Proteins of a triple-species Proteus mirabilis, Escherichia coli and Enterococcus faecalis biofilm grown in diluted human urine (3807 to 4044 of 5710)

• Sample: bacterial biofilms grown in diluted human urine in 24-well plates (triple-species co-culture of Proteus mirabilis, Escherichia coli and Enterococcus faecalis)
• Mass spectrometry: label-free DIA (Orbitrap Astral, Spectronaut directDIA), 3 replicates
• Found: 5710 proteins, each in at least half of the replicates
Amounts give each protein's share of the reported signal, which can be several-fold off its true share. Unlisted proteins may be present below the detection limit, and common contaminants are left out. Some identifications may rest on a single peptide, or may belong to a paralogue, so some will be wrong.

3807. WP_000020737.1 — 19 ppm
3808. WP_004242836.1 – 4Fe-4S binding protein — 19 ppm
3809. WP_001096048.1 – UDP-N-acetylmuramate--L-alanine ligase — 19 ppm
3810. WP_004239720.1 – PilL N-terminal domain-containing protein — 19 ppm
3811. WP_011076488.1 – UDP-4-amino-4-deoxy-L-arabinose aminotransferase — 19 ppm
3812. WP_002357133.1 – hypothetical protein — 19 ppm
3813. WP_004251376.1 – ribosomal protein S5-alanine N-acetyltransferase — 19 ppm
3814. WP_004249850.1 – flagellar biogenesis regulator UmoB — 19 ppm
3815. WP_004249537.1 – cation diffusion facilitator family transporter — 19 ppm
3816. WP_012367963.1 — 19 ppm
3817. WP_000202113.1 – TetR/AcrR family transcriptional regulator — 19 ppm
3818. WP_001070179.1 – tRNA (guanosine(18)-2'-O)-methyltransferase TrmH — 18 ppm
3819. WP_002362585.1 – putative selenate reductase subunit YgfK — 18 ppm
3820. glaH – Glutarate 2-hydroxylase from Escherichia coli — 18 ppm
3821. WP_000626404.1 – L-serine ammonia-lyase II — 18 ppm
3822. otnC – 3-oxo-tetronate 4-phosphate decarboxylase from Escherichia coli — 18 ppm
3823. WP_012368561.1 — 18 ppm
3824. WP_000177758.1 — 18 ppm
3825. WP_001061917.1 – response regulator transcription factor RcsB — 18 ppm
3826. WP_000733694.1 – dihydroxyacetone kinase subunit DhaK — 18 ppm
3827. WP_001220976.1 – tRNA (adenosine(37)-N6)-threonylcarbamoyltransferase complex dimerization subunit type 1 TsaB — 18 ppm
3828. WP_012367920.1 – cystathionine gamma-synthase family protein — 18 ppm
3829. WP_001200455.1 – ferrous iron transporter A — 18 ppm
3830. WP_012368214.1 – helix-turn-helix transcriptional regulator — 18 ppm
3831. WP_012368176.1 — 18 ppm
3832. WP_001293282.1 – 23S rRNA (guanosine(2251)-2'-O)-methyltransferase RlmB — 18 ppm
3833. WP_001298321.1 – N-acetylglucosamine-6-phosphate deacetylase — 18 ppm
3834. WP_001110578.1 – putative ABC transporter ATP-binding protein YbbA — 18 ppm
3835. WP_000044401.1 – glycine cleavage system transcriptional regulator GcvA — 18 ppm
3836. WP_000611328.1 – UvrY/SirA/GacA family response regulator transcription factor — 18 ppm
3837. WP_004247812.1 – amino acid permease — 18 ppm
3838. WP_004248526.1 – HD domain-containing protein — 18 ppm
3839. pxpA – 5-oxoprolinase subunit A from Escherichia coli — 18 ppm
3840. WP_001304407.1 – YcjX family protein — 18 ppm
3841. WP_000902780.1 – inorganic phosphate transporter PitA — 18 ppm
3842. WP_001296480.1 – DeoR/GlpR family transcriptional regulator — 18 ppm
3843. WP_002414160.1 — 18 ppm
3844. WP_001295971.1 – high frequency lysogenization protein HflD — 18 ppm
3845. WP_002413324.1 — 18 ppm
3846. WP_000803580.1 – sn-glycerol-3-phosphate ABC transporter substrate-binding protein UgpB — 18 ppm
3847. WP_000146146.1 – type V toxin-antitoxin system endoribonuclease antitoxin GhoS — 18 ppm
3848. WP_012368283.1 – anion permease — 18 ppm
3849. WP_000172749.1 – NADH-quinone oxidoreductase subunit NuoI — 18 ppm
3850. WP_004242974.1 – XylR family transcriptional regulator — 18 ppm
3851. WP_012367829.1 — 18 ppm
3852. WP_000175940.1 – peptide chain release factor 3 — 18 ppm
3853. WP_000206261.1 – L-seryl-tRNA(Sec) selenium transferase — 18 ppm
3854. WP_001098636.1 – dipeptide/tripeptide permease DtpB — 18 ppm
3855. WP_002413658.1 — 18 ppm
3856. WP_001264595.1 – lipopolysaccharide heptosyltransferase RfaC — 18 ppm
3857. WP_000349942.1 – L-carnitine CoA-transferase — 18 ppm
3858. WP_004250361.1 – 1,6-anhydro-N-acetylmuramyl-L-alanine amidase AmpD — 18 ppm
3859. cybC – Soluble cytochrome b562 from Escherichia coli — 18 ppm
3860. WP_002385065.1 – folate family ECF transporter S component — 18 ppm
3861. WP_012367760.1 – thiamine pyrophosphate-dependent enzyme — 18 ppm
3862. WP_012368142.1 – tRNA1(Val) (adenine(37)-N6)-methyltransferase — 18 ppm
3863. WP_004244785.1 – shikimate kinase AroL — 18 ppm
3864. WP_004244110.1 – cell division protein FtsA — 18 ppm
3865. WP_001298426.1 – quinoprotein glucose dehydrogenase — 18 ppm
3866. WP_000799911.1 – DNA replication protein DnaC — 18 ppm
3867. WP_004244888.1 – trehalose operon repressor TreR — 18 ppm
3868. WP_001021003.1 – lysine decarboxylase LdcC — 18 ppm
3869. WP_000611261.1 – molybdopterin synthase sulfur carrier subunit — 18 ppm
3870. WP_000588474.1 – cell division protein FtsA — 18 ppm
3871. WP_000073572.1 – glycerophosphodiester phosphodiesterase — 18 ppm
3872. WP_002355701.1 – GNAT family N-acetyltransferase — 18 ppm
3873. WP_168713146.1 – 6-carboxytetrahydropterin synthase QueD — 18 ppm
3874. WP_001313775.1 – voltage-gated potassium channel protein — 18 ppm
3875. WP_001295939.1 – methylglyoxal synthase — 18 ppm
3876. WP_004245015.1 – DNA-binding transcriptional regulator DsdC — 18 ppm
3877. WP_000626676.1 – UDP-N-acetylmuramoyl-tripeptide--D-alanyl-D-alanine ligase — 18 ppm
3878. WP_001298230.1 – diguanylate cyclase DgcJ — 18 ppm
3879. WP_000818603.1 – nucleoid occlusion factor SlmA — 18 ppm
3880. WP_000857226.1 – anaerobic glycerol-3-phosphate dehydrogenase subunit A — 18 ppm
3881. WP_000438245.1 – phospholipid ABC transporter ATP-binding protein MlaF — 18 ppm
3882. WP_000589804.1 – tripartite tricarboxylate transporter substrate binding protein — 18 ppm
3883. WP_001012593.1 – acetolactate synthase 2 catalytic subunit — 18 ppm
3884. WP_004246796.1 – DUF4810 domain-containing protein — 18 ppm
3885. WP_000582430.1 – selenocysteine-specific translation elongation factor — 18 ppm
3886. WP_000022287.1 – DeoR/GlpR family DNA-binding transcription regulator — 18 ppm
3887. WP_004247907.1 – RNA chaperone/antiterminator CspA — 18 ppm
3888. WP_012368263.1 — 18 ppm
3889. WP_000372364.1 – ethanolamine ammonia-lyase subunit beta — 18 ppm
3890. WP_001151469.1 – macro domain-containing protein — 18 ppm
3891. WP_001147445.1 – molybdenum-dependent transcriptional regulator — 18 ppm
3892. WP_004243074.1 – septation protein A — 18 ppm
3893. WP_002413924.1 — 18 ppm
3894. WP_000926019.1 – L,D-transpeptidase — 18 ppm
3895. WP_004242790.1 – iron ABC transporter ATP-binding protein FetA — 18 ppm
3896. WP_004252906.1 – Trk system potassium transporter TrkH — 18 ppm
3897. WP_004245251.1 – pirin family protein — 18 ppm
3898. WP_000081287.1 – DUF2303 family protein — 18 ppm
3899. ispE – 4-diphosphocytidyl-2-C-methyl-D-erythritol kinase from Proteus mirabilis — 18 ppm
3900. tam – Trans-aconitate 2-methyltransferase from Escherichia coli — 18 ppm
3901. WP_004245301.1 – 3-deoxy-manno-octulosonate-8-phosphatase KdsC — 18 ppm
3902. WP_001529413.1 – hexuronate transporter ExuT — 18 ppm
3903. WP_000811913.1 – 1-deoxy-D-xylulose-5-phosphate reductoisomerase — 18 ppm
3904. WP_000331776.1 – pyruvate dehydrogenase complex transcriptional repressor PdhR — 18 ppm
3905. WP_001304663.1 – alpha,alpha-phosphotrehalase — 18 ppm
3906. WP_004246808.1 – helix-turn-helix transcriptional regulator — 18 ppm
3907. WP_000194396.1 — 18 ppm
3908. WP_001128336.1 – gnt-II system L-idonate transporter — 18 ppm
3909. WP_004244639.1 – thioredoxin family protein — 17 ppm
3910. WP_000940870.1 – ABC transporter ATP-binding protein — 17 ppm
3911. WP_002356686.1 – FtsW/RodA/SpoVE family cell cycle protein — 17 ppm
3912. WP_002355729.1 – type II toxin-antitoxin system PemK/MazF family toxin — 17 ppm
3913. WP_001001691.1 – arginine ABC transporter permease ArtQ — 17 ppm
3914. WP_000587910.1 – glycosyltransferase family 4 protein — 17 ppm
3915. WP_000225284.1 — 17 ppm
3916. pic – Serine protease pic autotransporter from Escherichia coli — 17 ppm
3917. WP_012367919.1 — 17 ppm
3918. WP_004244774.1 – inner membrane protein YpjD — 17 ppm
3919. WP_004246510.1 – ribonuclease P protein component — 17 ppm
3920. WP_004243558.1 – chemotaxis protein CheW — 17 ppm
3921. WP_000103580.1 – dipeptide ABC transporter ATP-binding subunit DppF — 17 ppm
3922. WP_002384741.1 – GNAT family N-acetyltransferase — 17 ppm
3923. WP_000063608.1 – sodium-potassium/proton antiporter ChaA — 17 ppm
3924. WP_004244397.1 – type II toxin-antitoxin system ParD family antitoxin — 17 ppm
3925. WP_001241357.1 – Fe-S cluster assembly transcriptional regulator IscR — 17 ppm
3926. WP_001304827.1 – acyl-CoA thioesterase II — 17 ppm
3927. WP_001315223.1 – type I restriction-modification system subunit M — 17 ppm
3928. WP_000436900.1 – YcbJ family phosphotransferase — 17 ppm
3929. WP_000580323.1 – Holliday junction branch migration protein RuvA — 17 ppm
3930. WP_000189356.1 – anaerobilin reductase — 17 ppm
3931. WP_002359643.1 – knotted carbamoyltransferase YgeW — 17 ppm
3932. iroD – Iron(III) salmochelin esterase from Escherichia coli — 17 ppm
3933. WP_002355915.1 – hypothetical protein — 17 ppm
3934. WP_004244106.1 – DciA family protein — 17 ppm
3935. WP_000444377.1 – 4-alpha-glucanotransferase — 17 ppm
3936. WP_000566505.1 – GSH-dependent disulfide bond oxidoreductase — 17 ppm
3937. yqgF – Putative pre-16S rRNA nuclease from Escherichia coli — 17 ppm
3938. WP_004246144.1 – MurR/RpiR family transcriptional regulator — 17 ppm
3939. WP_004246352.1 – UDP-N-acetylglucosamine--undecaprenyl-phosphate N-acetylglucosaminephosphotransferase — 17 ppm
3940. WP_000943077.1 – glycolate oxidase subunit GlcE — 17 ppm
3941. WP_000425463.1 – S-formylglutathione hydrolase — 17 ppm
3942. WP_004244595.1 – envelope biogenesis factor ElyC — 17 ppm
3943. WP_004246072.1 – class Ib ribonucleoside-diphosphate reductase assembly flavoprotein NrdI — 17 ppm
3944. WP_002413667.1 — 17 ppm
3945. WP_000110493.1 – diaminopropionate ammonia-lyase — 17 ppm
3946. WP_001296048.1 – heat shock protein HslJ — 17 ppm
3947. WP_004244601.1 – type A chloramphenicol O-acetyltransferase — 17 ppm
3948. WP_012367876.1 – hypothetical protein — 17 ppm
3949. PMI0824 – UPF0352 protein PMI0824 from Proteus mirabilis — 17 ppm
3950. WP_001188331.1 – 5-oxoprolinase subunit PxpB — 17 ppm
3951. WP_001288856.1 – chromosome partition protein MukF — 17 ppm
3952. WP_002358907.1 – bifunctional lysylphosphatidylglycerol flippase/synthetase MprF — 17 ppm
3953. WP_000867157.1 – phosphate ABC transporter substrate-binding protein PstS — 17 ppm
3954. trmA – tRNA/tmRNA (uracil-C(5))-methyltransferase from Escherichia coli — 17 ppm
3955. WP_012368670.1 — 17 ppm
3956. WP_001298568.1 – iron ABC transporter ATP-binding protein FetA — 17 ppm
3957. WP_002358756.1 – multidrug ABC transporter ATP-binding protein/permease ErfD — 17 ppm
3958. rbsA – Ribose import ATP-binding protein RbsA from Escherichia coli — 17 ppm
3959. WP_000370546.1 – hypothetical protein — 17 ppm
3960. WP_004243725.1 – LacI family DNA-binding transcriptional regulator — 17 ppm
3961. WP_000679501.1 – DeoR/GlpR family DNA-binding transcription regulator — 17 ppm
3962. WP_000184272.1 – cysteine desulfurase sulfur acceptor subunit CsdE — 17 ppm
3963. WP_002355647.1 – cold-shock protein — 17 ppm
3964. WP_001272558.1 – amidase activator ActS — 17 ppm
3965. trmD – tRNA (guanine-N(1)-)-methyltransferase from Proteus mirabilis — 17 ppm
3966. WP_000943452.1 – disulfide bond formation protein DsbB — 17 ppm
3967. WP_000758422.1 – long-chain-fatty-acid--CoA ligase FadD — 17 ppm
3968. WP_004246679.1 – PTS transporter subunit EIIC — 17 ppm
3969. WP_000131782.1 – ATP phosphoribosyltransferase — 17 ppm
3970. eptC – Phosphoethanolamine transferase EptC from Escherichia coli — 17 ppm
3971. WP_004244537.1 – HAAAP family serine/threonine permease — 17 ppm
3972. WP_001304434.1 – dihydroxyacetone kinase phosphoryl donor subunit DhaM — 17 ppm
3973. WP_000059111.1 – chromosomal replication initiator protein DnaA — 17 ppm
3974. WP_000043612.1 – GDP-L-fucose synthase — 17 ppm
3975. WP_004252542.1 — 17 ppm
3976. WP_004247927.1 – DUF2628 domain-containing protein — 17 ppm
3977. glpB – Anaerobic glycerol-3-phosphate dehydrogenase subunit B from Escherichia coli — 17 ppm
3978. WP_000269506.1 – DNA-binding transcriptional activator PunR — 17 ppm
3979. WP_000888695.1 – L-ribulose-5-phosphate 4-epimerase — 17 ppm
3980. WP_002413790.1 — 17 ppm
3981. WP_002392337.1 – DUF4950 domain-containing protein — 17 ppm
3982. WP_004243181.1 – heme ABC transporter ATP-binding protein — 16 ppm
3983. WP_000817227.1 – 7-cyano-7-deazaguanine synthase QueC — 16 ppm
3984. WP_012368863.1 – hypothetical protein — 16 ppm
3985. WP_004249011.1 – Hcp family type VI secretion system effector — 16 ppm
3986. WP_000146989.1 – cell division protein DedD — 16 ppm
3987. WP_004249062.1 – NCS2 family permease — 16 ppm
3988. WP_004249835.1 – PAAR domain-containing protein — 16 ppm
3989. WP_000130621.1 – sulfurtransferase TusA — 16 ppm
3990. WP_012368047.1 — 16 ppm
3991. WP_000917117.1 – ADP-ribose diphosphatase — 16 ppm
3992. WP_000786399.1 – DNA polymerase III subunit chi — 16 ppm
3993. WP_004248572.1 – DNA mismatch repair endonuclease MutH — 16 ppm
3994. WP_012368150.1 – colicin E5-related ribonuclease — 16 ppm
3995. WP_000373936.1 – NAD(+) diphosphatase — 16 ppm
3996. WP_001441952.1 – phage shock protein PspD — 16 ppm
3997. WP_000190587.1 – YlcI/YnfO family protein — 16 ppm
3998. WP_001226933.1 – acid phosphatase AphA — 16 ppm
3999. WP_000800178.1 – SDR family oxidoreductase — 16 ppm
4000. WP_000417824.1 – sigma-54-dependent Fis family transcriptional regulator — 16 ppm
4001. WP_016235027.1 — 16 ppm
4002. WP_004246695.1 – MgtC/SapB family protein — 16 ppm
4003. WP_000364803.1 – UDP-galactose--(galactosyl) LPS alpha1,2-galactosyltransferase — 16 ppm
4004. ugd – UDP-glucose 6-dehydrogenase from Escherichia coli — 16 ppm
4005. WP_004249183.1 – acetaldehyde dehydrogenase (acetylating) — 16 ppm
4006. WP_001524296.1 – ornithine decarboxylase SpeF — 16 ppm
4007. selU – tRNA 2-selenouridine synthase from Proteus mirabilis — 16 ppm
4008. WP_000345406.1 – nicotinamide riboside transporter PnuC — 16 ppm
4009. WP_002413784.1 — 16 ppm
4010. WP_012367481.1 – SmdA family multidrug ABC transporter permease/ATP-binding protein — 16 ppm
4011. WP_001113348.1 – endonuclease/exonuclease/phosphatase family protein — 16 ppm
4012. WP_000109148.1 – TetR/AcrR family transcriptional regulator — 16 ppm
4013. WP_004243980.1 – substrate-binding domain-containing protein — 16 ppm
4014. WP_001135667.1 – YejL family protein — 16 ppm
4015. WP_000838881.1 – nicotinate-nucleotide adenylyltransferase — 16 ppm
4016. WP_000197578.1 – phosphate acyltransferase PlsX — 16 ppm
4017. WP_012368486.1 — 16 ppm
4018. WP_012368558.1 — 16 ppm
4019. WP_012368741.1 – YhbP family protein — 16 ppm
4020. WP_000637986.1 – 1,4-dihydroxy-2-naphthoyl-CoA hydrolase — 16 ppm
4021. WP_001305238.1 – two-component system response regulator GlrR — 16 ppm
4022. dtd – D-aminoacyl-tRNA deacylase from Proteus mirabilis — 16 ppm
4023. WP_002361785.1 — 16 ppm
4024. WP_000478680.1 – aminodeoxychorismate lyase — 16 ppm
4025. WP_002356351.1 – MFS transporter — 16 ppm
4026. WP_000996031.1 – putrescine ABC transporter ATP-binding subunit PotG — 16 ppm
4027. WP_002403616.1 – helix-turn-helix domain-containing protein — 16 ppm
4028. WP_017827570.1 – DsbA family protein — 16 ppm
4029. WP_001029013.1 – barstar family protein — 16 ppm
4030. EF_2154 – UPF0397 protein EF_2154 from Enterococcus faecalis — 16 ppm
4031. WP_000635216.1 – YhcH/YjgK/YiaL family protein — 16 ppm
4032. WP_001160966.1 – CcdB family protein — 16 ppm
4033. WP_012368248.1 — 16 ppm
4034. WP_001282316.1 – pyridoxamine 5'-phosphate oxidase — 16 ppm
4035. WP_000648563.1 – DNA-binding transcriptional regulator YafC — 16 ppm
4036. WP_004243100.1 – envelope stress response membrane protein PspB — 16 ppm
4037. lpxH – UDP-2,3-diacylglucosamine hydrolase from Proteus mirabilis — 16 ppm
4038. WP_001295493.1 – RidA family protein — 16 ppm
4039. WP_004249709.1 – primosomal protein N' — 16 ppm
4040. WP_000925795.1 – lipid asymmetry maintenance ABC transporter permease subunit MlaE — 16 ppm
4041. WP_000082127.1 – DUF2766 family protein YecJ — 16 ppm
4042. WP_000255034.1 – galactose/methyl galactoside ABC transporter ATP-binding protein MglA — 16 ppm
4043. WP_004244596.1 – tRNA uridine 5-oxyacetic acid(34) methyltransferase CmoM — 16 ppm
4044. WP_000091263.1 – 1-phosphofructokinase — 16 ppm